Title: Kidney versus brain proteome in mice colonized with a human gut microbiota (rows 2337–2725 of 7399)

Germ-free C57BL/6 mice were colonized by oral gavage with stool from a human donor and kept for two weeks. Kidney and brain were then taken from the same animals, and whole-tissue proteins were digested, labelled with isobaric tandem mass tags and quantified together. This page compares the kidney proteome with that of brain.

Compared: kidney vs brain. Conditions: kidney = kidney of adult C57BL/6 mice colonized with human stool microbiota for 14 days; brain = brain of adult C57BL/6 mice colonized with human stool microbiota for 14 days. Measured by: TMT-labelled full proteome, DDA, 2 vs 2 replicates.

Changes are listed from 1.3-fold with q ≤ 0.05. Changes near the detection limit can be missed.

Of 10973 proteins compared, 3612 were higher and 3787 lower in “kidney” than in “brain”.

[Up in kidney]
gene,protein,factor,replicates_agreeing,q
Amdhd2,N-acetylglucosamine-6-phosphate deacetylase,2.4x,2/2,8e-05
Ostf1,Osteoclast-stimulating factor 1,2.4x,2/2,8e-05
Adipoq,Adiponectin,2.4x,2/2,0.0001
Cma1,Chymase,2.4x,2/2,0.001
Trabd,TraB domain-containing protein,2.4x,2/2,0.0001
Smim22,Small integral membrane protein 22,2.4x,2/2,0.0002
Sil1,Nucleotide exchange factor SIL1,2.3x,2/2,8e-05
Gnpda1,Glucosamine-6-phosphate deaminase 1,2.3x,2/2,8e-05
Bckdha,"2-oxoisovalerate dehydrogenase subunit alpha, mitochondrial",2.3x,2/2,8e-05
Tyms,Thymidylate synthase,2.3x,2/2,8e-05
Nqo1,NAD(P)H dehydrogenase [quinone] 1,2.3x,2/2,0.0002
Pax8,Paired box protein Pax-8,2.3x,2/2,8e-05
Chrac1,Chromatin accessibility complex protein 1,2.3x,2/2,8e-05
Asl,Argininosuccinate lyase,2.3x,2/2,0.002
Fahd1,"Oxaloacetate tautomerase FAHD1, mitochondrial",2.3x,2/2,8e-05
Mrpl50,Large ribosomal subunit protein mL50,2.3x,2/2,8e-05
Itprid2,Protein ITPRID2,2.3x,2/2,0.0001
Exosc8,Exosome complex component RRP43,2.3x,2/2,8e-05
Acot6,Acyl-coenzyme A thioesterase 6,2.3x,2/2,8e-05
Nt5dc1,5'-nucleotidase domain-containing protein 1,2.3x,2/2,8e-05
Nphs1,Nephrin,2.3x,2/2,0.0002
Mrps35,Small ribosomal subunit protein mS35,2.3x,2/2,8e-05
Pex1,Peroxisomal ATPase PEX1,2.3x,2/2,8e-05
C4bpa,C4b-binding protein,2.3x,2/2,0.0003
Rin3,Ras and Rab interactor 3,2.3x,2/2,8e-05
Npr3,Atrial natriuretic peptide receptor 3,2.3x,2/2,8e-05
Hps5,BLOC-2 complex member HPS5,2.3x,2/2,8e-05
Cox17,Cytochrome c oxidase copper chaperone,2.3x,2/2,0.002
Cluh,Clustered mitochondria protein homolog,2.3x,2/2,8e-05
Krt20,"Keratin, type I cytoskeletal 20",2.3x,2/2,0.0002
Furin,Furin,2.3x,2/2,0.0001
Aga,N(4)-(beta-N-acetylglucosaminyl)-L-asparaginase,2.3x,2/2,0.004
Mrps24,Small ribosomal subunit protein uS3m,2.3x,2/2,8e-05
Baz1a,Bromodomain adjacent to zinc finger domain protein 1A,2.3x,2/2,8e-05
Gsap,Gamma-secretase-activating protein,2.3x,2/2,0.0002
Peds1,Plasmanylethanolamine desaturase 1,2.3x,2/2,0.0001
Pdlim7,PDZ and LIM domain protein 7,2.3x,2/2,8e-05
Sdhc,"Succinate dehydrogenase cytochrome b560 subunit, mitochondrial",2.3x,2/2,0.0003
Kcnq1,Potassium voltage-gated channel subfamily KQT member 1,2.3x,2/2,0.0001
Spp1,Osteopontin,2.3x,2/2,0.0001
Fbln5,Fibulin-5,2.3x,2/2,0.0001
Man1a1,"Mannosyl-oligosaccharide 1,2-alpha-mannosidase IA",2.3x,2/2,0.0001
Rab17,Ras-related protein Rab-17,2.3x,2/2,0.0001
Xrcc6,X-ray repair cross-complementing protein 6,2.3x,2/2,8e-05
Cmc1,COX assembly mitochondrial protein homolog,2.3x,2/2,0.0004
Pex14,Peroxisomal membrane protein PEX14,2.3x,2/2,0.0001
Hsd17b10,3-hydroxyacyl-CoA dehydrogenase type-2,2.3x,2/2,0.0001
Ecsit,"Evolutionarily conserved signaling intermediate in Toll pathway, mitochondrial",2.3x,2/2,8e-05
Pak1ip1,p21-activated protein kinase-interacting protein 1,2.3x,2/2,8e-05
Limd1,LIM domain-containing protein 1,2.3x,2/2,8e-05
Lmod1,Leiomodin-1,2.3x,2/2,8e-05
Slc25a35,Solute carrier family 25 member 35,2.3x,2/2,8e-05
Mmrn2,Multimerin-2,2.3x,2/2,8e-05
Nherf2,Na(+)/H(+) exchange regulatory cofactor NHE-RF2,2.3x,2/2,8e-05
Apof,Apolipoprotein F,2.3x,2/2,0.0001
Arhgap30,Rho GTPase-activating protein 30,2.3x,2/2,0.0002
Oard1,ADP-ribose glycohydrolase OARD1,2.3x,2/2,8e-05
Uap1,UDP-N-acetylhexosamine pyrophosphorylase,2.3x,2/2,8e-05
Aoc3,Amine oxidase [copper-containing] 3,2.3x,2/2,8e-05
Tram2,Translocating chain-associated membrane protein 2,2.3x,2/2,0.0001
Tspan14,Tetraspanin-14,2.3x,2/2,8e-05
Anxa11,Annexin A11,2.3x,2/2,9e-05
Ngrn,Neugrin,2.3x,2/2,0.0002
Lrpprc,"Leucine-rich PPR motif-containing protein, mitochondrial",2.3x,2/2,9e-05
Nbeal2,Neurobeachin-like protein 2,2.3x,2/2,9e-05
Pard3b,Partitioning defective 3 homolog B,2.3x,2/2,9e-05
C1s1,Complement C1s-1 subcomponent,2.3x,2/2,0.0002
Inpp5b,"Type II inositol 1,4,5-trisphosphate 5-phosphatase",2.3x,2/2,9e-05
Ston1,Stonin-1,2.3x,2/2,9e-05
Cyp2a5,Cytochrome P450 2A5,2.3x,2/2,0.0003
Depdc7,DEP domain-containing protein 7,2.3x,2/2,9e-05
Mfsd9,Major facilitator superfamily domain-containing protein 9,2.3x,2/2,0.0005
Cyp2j13,"Cytochrome P450, family 2, subfamily j, polypeptide 13",2.3x,2/2,9e-05
Anks6,Ankyrin repeat and SAM domain-containing protein 6,2.3x,2/2,9e-05
Ptgr3,Prostaglandin reductase-3,2.3x,2/2,0.0001
Ano9,Anoctamin-9,2.3x,2/2,0.0002
Serpina10,Protein Z-dependent protease inhibitor,2.3x,2/2,0.0002
Tprn,Taperin,2.3x,2/2,9e-05
Hadhb,"Trifunctional enzyme subunit beta, mitochondrial",2.3x,2/2,0.0002
Dnajc4,DnaJ homolog subfamily C member 4,2.3x,2/2,0.0005
Fras1,Extracellular matrix organizing protein FRAS1,2.3x,2/2,9e-05
Sdr39u1,Epimerase family protein SDR39U1,2.3x,2/2,9e-05
Ighg2b,Immunoglobulin heavy constant gamma 2B,2.3x,2/2,0.0001
Dusp9,Dual specificity protein phosphatase,2.3x,2/2,0.0001
Serhl,Serine hydrolase-like protein,2.3x,2/2,9e-05
Qprt,Nicotinate-nucleotide pyrophosphorylase [carboxylating],2.3x,2/2,0.0009
Znrf2,E3 ubiquitin-protein ligase ZNRF2,2.3x,2/2,9e-05
Alas1,"5-aminolevulinate synthase, non-specific, mitochondrial",2.3x,2/2,9e-05
Prkx,cAMP-dependent protein kinase catalytic subunit PRKX,2.3x,2/2,0.0001
Hibch,"3-hydroxyisobutyryl-CoA hydrolase, mitochondrial",2.3x,2/2,9e-05
Slc2a4,"Solute carrier family 2, facilitated glucose transporter member 4",2.3x,2/2,9e-05
Ropn1l,Ropporin-1-like protein,2.3x,2/2,0.0001
Pex26,Peroxisome assembly protein 26,2.3x,2/2,9e-05
L2hgdh,"L-2-hydroxyglutarate dehydrogenase, mitochondrial",2.3x,2/2,9e-05
Ctbs,Di-N-acetylchitobiase,2.3x,2/2,0.002
Akr1b8,Aldose reductase-related protein 2,2.3x,2/2,0.0003
Psme4,Proteasome activator complex subunit 4,2.3x,2/2,9e-05
Gpr39,G-protein coupled receptor 39,2.3x,2/2,0.0002
Gnpnat1,Glucosamine 6-phosphate N-acetyltransferase,2.3x,2/2,0.0003
Gbp2,Guanylate-binding protein 2,2.3x,2/2,9e-05
Spta1,"Spectrin alpha chain, erythrocytic 1",2.3x,2/2,9e-05
Patj,InaD-like protein,2.3x,2/2,9e-05
Sptlc2,Serine palmitoyltransferase 2,2.3x,2/2,9e-05
Slc35a1,CMP-sialic acid transporter,2.3x,2/2,9e-05
Mrps33,Small ribosomal subunit protein mS33,2.2x,2/2,9e-05
Chek2,Serine/threonine-protein kinase Chk2,2.2x,2/2,0.0001
Taf12,Transcription initiation factor TFIID subunit 12,2.2x,2/2,0.002
Acad8,"Isobutyryl-CoA dehydrogenase, mitochondrial",2.2x,2/2,9e-05
Aldh1a3,Retinaldehyde dehydrogenase 3,2.2x,2/2,9e-05
Ammecr1l,AMMECR1-like protein,2.2x,2/2,9e-05
Pcyt1a,Choline-phosphate cytidylyltransferase A,2.2x,2/2,9e-05
Veph1,Ventricular zone-expressed PH domain-containing protein 1,2.2x,2/2,9e-05
Nudt12,NAD-capped RNA hydrolase NUDT12,2.2x,2/2,9e-05
Slc30a2,Proton-coupled zinc antiporter SLC30A2,2.2x,2/2,9e-05
Ppbp,Chemokine subfamily B Cys-X-Cys,2.2x,2/2,0.0004
Mpp7,MAGUK p55 subfamily member 7,2.2x,2/2,9e-05
Lama3,Laminin subunit alpha-3,2.2x,2/2,9e-05
Timm21,Mitochondrial import inner membrane translocase subunit Tim21,2.2x,2/2,9e-05
Cyp4a12a,Cytochrome P450 4A12A,2.2x,2/2,0.008
Sesn2,Sestrin-2,2.2x,2/2,0.0001
Igkv17-127,Immunoglobulin kappa variable 17-127,2.2x,2/2,0.003
Cybb,NADPH oxidase 2,2.2x,2/2,0.0001
Gm14743,Predicted gene 14743,2.2x,2/2,0.03
Tbx2,T-box transcription factor TBX2,2.2x,2/2,9e-05
Pdcd2l,Programmed cell death protein 2-like,2.2x,2/2,9e-05
Ogfod3,2-oxoglutarate and iron-dependent oxygenase domain-containing protein 3,2.2x,2/2,9e-05
Cmah,Cytidine monophosphate-N-acetylneuraminic acid hydroxylase,2.2x,2/2,0.0003
Elf1,ETS-related transcription factor Elf-1,2.2x,2/2,0.0002
Shmt1,"Serine hydroxymethyltransferase, cytosolic",2.2x,2/2,0.003
Pex11b,Peroxisomal membrane protein 11B,2.2x,2/2,9e-05
Slc35b2,Adenosine 3'-phospho 5'-phosphosulfate transporter 1,2.2x,2/2,9e-05
Myof,Myoferlin,2.2x,2/2,9e-05
Suclg1,"Succinate--CoA ligase [ADP/GDP-forming] subunit alpha, mitochondrial",2.2x,2/2,9e-05
Nufip1,FMR1-interacting protein NUFIP1,2.2x,2/2,9e-05
Tpp1,Tripeptidyl-peptidase 1,2.2x,2/2,9e-05
Gpihbp1,Glycosylphosphatidylinositol-anchored high density lipoprotein-binding protein 1,2.2x,2/2,0.0001
Epb41,Protein 4.1,2.2x,2/2,9e-05
Dmgdh,"Dimethylglycine dehydrogenase, mitochondrial",2.2x,2/2,0.003
Fhip1a,FHF complex subunit HOOK-interacting protein 1A,2.2x,2/2,0.0001
Q91Z58,Uncharacterized protein C6orf132 homolog,2.2x,2/2,0.0001
Pdcd7,Programmed cell death protein 7,2.2x,2/2,0.0001
Ninj1,Ninjurin-1,2.2x,2/2,9e-05
Vangl1,Vang-like protein 1,2.2x,2/2,0.0003
Lpp,Lipoma-preferred partner homolog,2.2x,2/2,9e-05
Decr2,"Peroxisomal 2,4-dienoyl-CoA reductase [(3E)-enoyl-CoA-producing]",2.2x,2/2,0.001
Erlin1,Erlin-1,2.2x,2/2,9e-05
Mtmr11,Myotubularin-related protein 11,2.2x,2/2,9e-05
Lonp1,"Lon protease homolog, mitochondrial",2.2x,2/2,9e-05
Epn3,Epsin-3,2.2x,2/2,0.0001
Qsox1,Sulfhydryl oxidase 1,2.2x,2/2,0.0001
Q99KU6,Bombesin receptor-activated protein C6orf89 homolog,2.2x,2/2,9e-05
Tmem229a,Transmembrane protein 229A,2.2x,2/2,9e-05
Maf,Transcription factor Maf,2.2x,2/2,0.0002
Abcb6,ATP-binding cassette sub-family B member 6,2.2x,2/2,9e-05
Cfi,Complement factor I,2.2x,2/2,0.0002
Vcl,Vinculin,2.2x,2/2,9e-05
Itga9,Integrin alpha-9,2.2x,2/2,9e-05
Anks3,Ankyrin repeat and SAM domain-containing protein 3,2.2x,2/2,0.0002
Bdh1,"D-beta-hydroxybutyrate dehydrogenase, mitochondrial",2.2x,2/2,0.0001
Pf4,Platelet factor 4,2.2x,2/2,0.0001
Smoc2,SPARC-related modular calcium-binding protein 2,2.2x,2/2,0.0001
Coq5,"2-methoxy-6-polyprenyl-1,4-benzoquinol methylase, mitochondrial",2.2x,2/2,0.0001
Rtn4ip1,"NAD(P)H oxidoreductase RTN4IP1, mitochondrial",2.2x,2/2,0.0001
Abcd1,ATP-binding cassette sub-family D member 1,2.2x,2/2,0.0001
Hmgn5,High mobility group nucleosome-binding domain-containing protein 5,2.2x,2/2,0.0001
Mocs2,Molybdopterin synthase catalytic subunit,2.2x,2/2,0.0001
Pdss2,All trans-polyprenyl-diphosphate synthase PDSS2,2.2x,2/2,0.0004
Lonp2,"Lon protease homolog 2, peroxisomal",2.2x,2/2,0.0001
Ptbp1,Polypyrimidine tract-binding protein 1,2.2x,2/2,0.0002
Hes1,Transcription factor HES-1,2.2x,2/2,0.0001
Hook2,Protein Hook homolog 2,2.2x,2/2,0.0001
Pex6,Peroxisomal ATPase PEX6,2.2x,2/2,0.0001
Ulbp1,UL16-binding protein 1,2.2x,2/2,0.004
Cox14,Cytochrome c oxidase assembly protein COX14,2.2x,2/2,0.0001
Q6PIU9,Uncharacterized protein FLJ45252 homolog,2.2x,2/2,0.0001
Serping1,Plasma protease C1 inhibitor,2.2x,2/2,0.0001
Cdo1,Cysteine dioxygenase type 1,2.2x,2/2,0.001
Mmp19,Matrix metalloproteinase-19,2.2x,2/2,0.002
Txnrd3,Thioredoxin reductase 3,2.2x,2/2,0.0001
Apon,Apolipoprotein N,2.2x,2/2,0.0004
P10404,MLV-related proviral Env polyprotein,2.2x,2/2,0.0001
Mrpl49,Large ribosomal subunit protein mL49,2.2x,2/2,0.0001
Dhrsx,Polyprenol dehydrogenase,2.2x,2/2,0.0001
Ces2g,Carboxylic ester hydrolase,2.2x,2/2,0.0003
Wnk4,Serine/threonine-protein kinase WNK4,2.2x,2/2,0.0001
Mrpl16,Large ribosomal subunit protein uL16m,2.2x,2/2,0.0001
Acot4,Peroxisomal succinyl-coenzyme A thioesterase,2.2x,2/2,0.0001
Zmynd10,Zinc finger MYND domain-containing protein 10,2.2x,2/2,0.0001
Abhd2,Monoacylglycerol lipase ABHD2,2.2x,2/2,0.0001
Gramd2b,GRAM domain-containing protein 2B,2.2x,2/2,0.0001
Gmip,GEM-interacting protein,2.2x,2/2,0.0003
Naglu,Alpha-N-acetylglucosaminidase,2.2x,2/2,0.0003
Cetn3,Centrin-3,2.2x,2/2,0.0001
Tgfb1i1,Transforming growth factor beta-1-induced transcript 1 protein,2.2x,2/2,0.0001

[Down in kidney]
gene_name,protein,factor,replicates_agreeing,q
Tmsb15b1,Thymosin beta,3.2x,2/2,0.0002
Slc39a6,Zinc transporter ZIP6,3.2x,2/2,4e-05
Gltp,Glycolipid transfer protein,3.2x,2/2,4e-05
Cdk5,Cyclin-dependent kinase 5,3.2x,2/2,4e-05
Rap1gap2,Rap1 GTPase-activating protein 2,3.2x,2/2,4e-05
Tmem240,Transmembrane protein 240,3.2x,2/2,4e-05
Ccdc92,Coiled-coil domain-containing protein 92,3.2x,2/2,4e-05
Hpcal1,Hippocalcin-like protein 1,3.2x,2/2,5e-05
Rcan1,Calcipressin-1,3.2x,2/2,4e-05
Hdac11,Histone deacetylase 11,3.2x,2/2,4e-05
Arfgap1,ADP-ribosylation factor GTPase-activating protein 1,3.2x,2/2,4e-05
Rock2,Rho-associated protein kinase 2,3.2x,2/2,4e-05
Thra,Thyroid hormone receptor alpha,3.2x,2/2,5e-05
Kcnip1,A-type potassium channel modulatory protein KCNIP1,3.2x,2/2,4e-05
Brk1,Protein BRICK1,3.2x,2/2,4e-05
Pcdhga7,"Protocadherin gamma subfamily A, 7",3.2x,2/2,4e-05
Gal3st3,Galactose-3-O-sulfotransferase 3,3.2x,2/2,4e-05
Syt9,Synaptotagmin-9,3.2x,2/2,4e-05
Shank2,SH3 and multiple ankyrin repeat domains protein 2,3.2x,2/2,4e-05
Rgs3,Regulator of G-protein signaling 3,3.2x,2/2,4e-05
Shc3,SHC-transforming protein 3,3.2x,2/2,4e-05
Ngef,Ephexin-1,3.2x,2/2,4e-05
Lrrn1,Leucine-rich repeat neuronal protein 1,3.2x,2/2,4e-05
Tdrkh,Tudor and KH domain-containing protein,3.2x,2/2,4e-05
Crhr1,Corticotropin-releasing factor receptor 1,3.2x,2/2,5e-05
Enpp6,Glycerophosphocholine cholinephosphodiesterase ENPP6,3.2x,2/2,4e-05
Kcnd2,A-type voltage-gated potassium channel KCND2,3.2x,2/2,4e-05
Kcnn3,Small conductance calcium-activated potassium channel protein 3,3.2x,2/2,5e-05
Cables1,CDK5 and ABL1 enzyme substrate 1,3.2x,2/2,4e-05
Aldoa,Fructose-bisphosphate aldolase A,3.2x,2/2,4e-05
Septin8,Septin-8,3.2x,2/2,4e-05
Add1,Alpha-adducin,3.2x,2/2,4e-05
Shisa9,Protein shisa-9,3.2x,2/2,4e-05
Galnt17,Polypeptide N-acetylgalactosaminyltransferase 17,3.2x,2/2,5e-05
Brinp3,BMP/retinoic acid-inducible neural-specific protein 3,3.2x,2/2,7e-05
Unc80,Protein unc-80 homolog,3.2x,2/2,4e-05
Mdga2,MAM domain-containing glycosylphosphatidylinositol anchor protein 2,3.2x,2/2,4e-05
Rapgef2,Rap guanine nucleotide exchange factor 2,3.2x,2/2,4e-05
Cdk5r2,Cyclin-dependent kinase 5 activator 2,3.2x,2/2,0.0001
Mapre2,Microtubule-associated protein RP/EB family member 2,3.2x,2/2,4e-05
Ranbp6,Ran-binding protein 6,3.2x,2/2,0.0001
Pde7b,"3',5'-cyclic-AMP phosphodiesterase 7B",3.2x,2/2,5e-05
Cntnap3,Contactin-associated protein-like 3,3.1x,2/2,0.0009
Pcdhga11,Protocadherin gamma A11,3.1x,2/2,7e-05
Brinp1,BMP/retinoic acid-inducible neural-specific protein 1,3.1x,2/2,4e-05
Spire1,Protein spire homolog 1,3.1x,2/2,4e-05
Cd47,Leukocyte surface antigen CD47,3.1x,2/2,4e-05
Pcdhga6,Protocadherin gamma A6,3.1x,2/2,6e-05
Rab23,Ras-related protein Rab-23,3.1x,2/2,4e-05
Mapk10,Mitogen-activated protein kinase 10,3.1x,2/2,4e-05
Rasa3,Ras GTPase-activating protein 3,3.1x,2/2,4e-05
Got1,"Aspartate aminotransferase, cytoplasmic",3.1x,2/2,4e-05
Shc2,SHC-transforming protein 2,3.1x,2/2,4e-05
Chn1,N-chimaerin,3.1x,2/2,4e-05
Sptbn4,Spectrin beta chain,3.1x,2/2,4e-05
Noct,Nocturnin,3.1x,2/2,4e-05
Slc6a3,Sodium-dependent dopamine transporter,3.1x,2/2,4e-05
Timp2,Metalloproteinase inhibitor 2,3.1x,2/2,4e-05
Tmx4,Thioredoxin-related transmembrane protein 4,3.1x,2/2,4e-05
Homer2,Homer protein homolog 2,3.1x,2/2,4e-05
Grk3,G protein-coupled receptor kinase 3,3.1x,2/2,4e-05
Trpc3,Short transient receptor potential channel 3,3.1x,2/2,4e-05
Gpr37l1,G-protein coupled receptor 37-like 1,3.1x,2/2,4e-05
Lrrtm3,Leucine-rich repeat transmembrane neuronal protein 3,3.1x,2/2,6e-05
Inf2,Inverted formin-2,3.1x,2/2,4e-05
Shf,SH2 domain-containing adapter protein F,3.1x,2/2,4e-05
Usp31,Ubiquitin-specific peptidase 31,3.1x,2/2,4e-05
Ric3,Protein RIC-3,3.1x,2/2,6e-05
Abca7,ATP-binding cassette sub-family A member 7,3.1x,2/2,4e-05
Klk6,Kallikrein-related-peptidase 6,3.1x,2/2,7e-05
Pde8b,"High affinity cAMP-specific and IBMX-insensitive 3',5'-cyclic phosphodiesterase 8B",3.1x,2/2,4e-05
Ptprr,Receptor-type tyrosine-protein phosphatase R,3.1x,2/2,4e-05
Kcnj6,G protein-activated inward rectifier potassium channel 2,3.1x,2/2,4e-05
Acap3,"Arf-GAP with coiled-coil, ANK repeat and PH domain-containing protein",3.1x,2/2,4e-05
C1qb,Complement C1q subcomponent subunit B,3.1x,2/2,4e-05
Trhde,Thyrotropin-releasing hormone-degrading ectoenzyme,3.1x,2/2,5e-05
Epb41l1,Band 4.1-like protein 1,3.1x,2/2,5e-05
Hnrnpdl,Heterogeneous nuclear ribonucleoprotein D-like,3.1x,2/2,4e-05
Chrm4,Muscarinic acetylcholine receptor M4,3.1x,2/2,4e-05
Wnk3,Serine/threonine-protein kinase WNK3,3.1x,2/2,4e-05
Nckap1,Nck-associated protein 1,3.1x,2/2,4e-05
Fstl5,Follistatin-related protein 5,3.1x,2/2,0.0001
Hsbp1,Heat shock factor-binding protein 1,3.1x,2/2,4e-05
Rnf220,E3 ubiquitin-protein ligase Rnf220,3.1x,2/2,4e-05
Kcnb1,Potassium voltage-gated channel subfamily B member 1,3.1x,2/2,4e-05
Rusc1,AP-4 complex accessory subunit RUSC1,3.1x,2/2,4e-05
Spry2,Protein sprouty homolog 2,3.1x,2/2,4e-05
Plpp4,Phospholipid phosphatase 4,3.1x,2/2,4e-05
Grin3a,"Glutamate receptor ionotropic, NMDA 3A",3.1x,2/2,5e-05
Robo2,Roundabout homolog 2,3.1x,2/2,5e-05
Arhgap21,Rho GTPase-activating protein 21,3.1x,2/2,5e-05
Trim67,Tripartite motif-containing protein 67,3.1x,2/2,5e-05
Tmem108,Transmembrane protein 108,3.1x,2/2,7e-05
Tcp11l1,T-complex protein 11-like protein 1,3.1x,2/2,5e-05
Cd81,CD81 antigen,3.1x,2/2,0.0002
Grm4,Metabotropic glutamate receptor 4,3x,2/2,5e-05
Gdi1,Rab GDP dissociation inhibitor alpha,3x,2/2,5e-05
Slc35f3,Solute carrier family 35 member F3,3x,2/2,5e-05
Ppp2r5d,Serine/threonine-protein phosphatase 2A 56 kDa regulatory subunit,3x,2/2,5e-05
Ankrd34b,Ankyrin repeat domain-containing protein 34B,3x,2/2,5e-05
C1qc,Complement C1q subcomponent subunit C,3x,2/2,5e-05
Dmwd,Dystrophia myotonica WD repeat-containing protein,3x,2/2,5e-05
Ap2b1,AP-2 complex subunit beta,3x,2/2,5e-05
Pcdha12,Protocadherin alpha 12,3x,2/2,5e-05
Khdrbs2,"KH domain-containing, RNA-binding, signal transduction-associated protein 2",3x,2/2,5e-05
Pura,Transcriptional activator protein Pur-alpha,3x,2/2,5e-05
Coro2a,Coronin-2A,3x,2/2,5e-05
Atrn,Attractin,3x,2/2,5e-05
Slc39a10,Zinc transporter ZIP10,3x,2/2,5e-05
Neto2,Neuropilin and tolloid-like protein 2,3x,2/2,5e-05
Abi2,Abl interactor 2,3x,2/2,5e-05
Sort1,Sortilin,3x,2/2,5e-05
Rnf214,RING finger protein 214,3x,2/2,5e-05
Plcl1,Inactive phospholipase C-like protein 1,3x,2/2,5e-05
Klc1,Kinesin light chain 1,3x,2/2,5e-05
Spag1,Sperm-associated antigen 1,3x,2/2,5e-05
Ppp4r4,Serine/threonine-protein phosphatase 4 regulatory subunit 4,3x,2/2,5e-05
Cacnb2,Voltage-dependent L-type calcium channel subunit beta-2,3x,2/2,5e-05
Cntfr,Ciliary neurotrophic factor receptor subunit alpha,3x,2/2,5e-05
Grid2ip,Delphilin,3x,2/2,5e-05
Tmem65,Transmembrane protein 65,3x,2/2,5e-05
Pnma8b,PNMA family member 8B,3x,2/2,9e-05
Lancl3,LanC-like protein 3,3x,2/2,9e-05
Tmem106b,Transmembrane protein 106B,3x,2/2,5e-05
Zmym3,Zinc finger MYM-type protein 3,3x,2/2,5e-05
Mctp1,Multiple C2 and transmembrane domain-containing protein 1,3x,2/2,5e-05
Kcnip3,Calsenilin,3x,2/2,5e-05
Ywhae,14-3-3 protein epsilon,3x,2/2,5e-05
Get1,Guided entry of tail-anchored proteins factor 1,3x,2/2,6e-05
Prepl,Prolyl endopeptidase-like,3x,2/2,5e-05
Rgs10,Regulator of G-protein signaling 10,3x,2/2,5e-05
Dzank1,Double zinc ribbon and ankyrin repeat-containing protein 1,3x,2/2,5e-05
Lingo2,Leucine-rich repeat and immunoglobulin-like domain-containing nogo receptor-interacting protein 2,3x,2/2,5e-05
Rit2,GTP-binding protein Rit2,3x,2/2,5e-05
Ccdc59,Thyroid transcription factor 1-associated protein 26,3x,2/2,6e-05
Cyld,Ubiquitin carboxyl-terminal hydrolase CYLD,3x,2/2,5e-05
Ppp1r16b,Protein phosphatase 1 regulatory inhibitor subunit 16B,3x,2/2,5e-05
Lancl1,Glutathione S-transferase LANCL1,3x,2/2,5e-05
Nbea,Neurobeachin,3x,2/2,5e-05
Ubash3b,Ubiquitin-associated and SH3 domain-containing protein B,3x,2/2,5e-05
Hecw1,E3 ubiquitin-protein ligase HECW1,3x,2/2,5e-05
Pcbp3,Poly(rC)-binding protein 3,3x,2/2,5e-05
Jph4,Junctophilin-4,3x,2/2,5e-05
Septin11,Septin-11,3x,2/2,9e-05
Nudt18,8-oxo-dGDP phosphatase NUDT18,3x,2/2,5e-05
Fam135b,Protein FAM135B,3x,2/2,6e-05
Hectd2,Probable E3 ubiquitin-protein ligase HECTD2,3x,2/2,7e-05
Rwdd2a,RWD domain-containing protein 2A,3x,2/2,5e-05
Ahcyl1,S-adenosylhomocysteine hydrolase-like protein 1,3x,2/2,5e-05
Snap47,Synaptosomal-associated protein 47,3x,2/2,5e-05
Pla2g7,Platelet-activating factor acetylhydrolase,3x,2/2,5e-05
Unc5c,Netrin receptor UNC5C,3x,2/2,5e-05
Fry,Protein furry homolog,3x,2/2,5e-05
Coro6,Coronin-6,3x,2/2,5e-05
Cfl1,Cofilin-1,3x,2/2,5e-05
Itpr1,"Inositol 1,4,5-trisphosphate-gated calcium channel ITPR1",3x,2/2,5e-05
Chat,Choline O-acetyltransferase,3x,2/2,5e-05
Dusp19,Dual specificity protein phosphatase 19,3x,2/2,7e-05
Nipal3,NIPA-like protein 3,3x,2/2,5e-05
Map2k4,Dual specificity mitogen-activated protein kinase kinase 4,3x,2/2,5e-05
Ca7,Carbonic anhydrase 7,3x,2/2,5e-05
Tspyl5,Testis-specific Y-encoded-like protein 5,3x,2/2,5e-05
Mef2d,Myocyte-specific enhancer factor 2D,3x,2/2,5e-05
Syt4,Synaptotagmin-4,3x,2/2,5e-05
Zfp446,Zinc finger protein 446,3x,2/2,7e-05
Gucy1a2,guanylate cyclase,2.9x,2/2,5e-05
Pcdhga9,Protocadherin gamma A9,2.9x,2/2,7e-05
Dgkz,Diacylglycerol kinase zeta,2.9x,2/2,5e-05
Rap1gap,Rap1 GTPase-activating protein 1,2.9x,2/2,5e-05
Aoc1,Diamine oxidase [copper-containing],2.9x,2/2,6e-05
Ark2n,Protein ARK2N,2.9x,2/2,5e-05
Islr2,Immunoglobulin superfamily containing leucine-rich repeat protein 2,2.9x,2/2,5e-05
Unc5a,Netrin receptor UNC5A,2.9x,2/2,5e-05
Sbk1,Serine/threonine-protein kinase SBK1,2.9x,2/2,0.0001
Pcdh8,Protocadherin-8,2.9x,2/2,5e-05
Rps6ka2,Ribosomal protein S6 kinase alpha-2,2.9x,2/2,5e-05
Syne1,Nesprin-1,2.9x,2/2,5e-05
Reep1,Receptor expression-enhancing protein 1,2.9x,2/2,5e-05
Phactr3,Phosphatase and actin regulator 3,2.9x,2/2,5e-05
Slc44a1,Choline transporter-like protein 1,2.9x,2/2,5e-05
Enox2,Ecto-NOX disulfide-thiol exchanger 2,2.9x,2/2,5e-05
Kcnd1,A-type voltage-gated potassium channel KCND1,2.9x,2/2,6e-05
Crabp1,Cellular retinoic acid-binding protein 1,2.9x,2/2,7e-05
Cds1,Phosphatidate cytidylyltransferase 1,2.9x,2/2,7e-05
Epb41l3,Band 4.1-like protein 3,2.9x,2/2,5e-05
Dync1li2,Cytoplasmic dynein 1 light intermediate chain 2,2.9x,2/2,5e-05
Hapln3,Hyaluronan and proteoglycan link protein 3,2.9x,2/2,5e-05
H1f10,"H1 histone family, member X",2.9x,2/2,5e-05
Crtac1,Cartilage acidic protein 1,2.9x,2/2,5e-05
Smox,Spermine oxidase,2.9x,2/2,6e-05
Cerk,Ceramide kinase,2.9x,2/2,5e-05
Nav3,Neuron navigator 3,2.9x,2/2,7e-05
Miga1,Mitoguardin 1,2.9x,2/2,5e-05
Atp6v0d1,V-type proton ATPase subunit d 1,2.9x,2/2,5e-05
Ppp2r1a,Serine/threonine-protein phosphatase 2A 65 kDa regulatory subunit A alpha isoform,2.9x,2/2,5e-05